# Rhizobium favelukesii ssb (Single-stranded DNA-binding protein) [W6RH93]

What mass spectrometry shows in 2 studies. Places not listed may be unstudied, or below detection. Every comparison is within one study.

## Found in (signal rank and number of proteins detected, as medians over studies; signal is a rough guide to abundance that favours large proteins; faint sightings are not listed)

- cultured cells — no. 54 of 3300 (1 study)

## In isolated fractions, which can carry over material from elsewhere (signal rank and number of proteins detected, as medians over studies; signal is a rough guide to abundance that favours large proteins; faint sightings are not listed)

- cultured cells, culture medium — no. 150 of 1000 (1 study)
- cultured cells, cytosol — no. 200 of 1800 (1 study)